Title: Felis catus BCAM, Basal cell adhesion molecule (Lutheran blood group)

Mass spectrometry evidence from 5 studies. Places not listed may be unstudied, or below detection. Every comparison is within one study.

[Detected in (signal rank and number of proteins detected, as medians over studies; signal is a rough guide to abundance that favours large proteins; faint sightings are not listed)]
• adipose tissue; #11 of 350 (1 study)
• connective tissue; #150 of 1800 (1 study)
• urine; #140 of 200 (1 study)
• renal medulla; #500 of 2400 (1 study)
• blood serum; #490 of 1600 (1 study)
• renal cortex; #770 of 2600 (1 study)
• oocytes; #1500 of 3200 (1 study)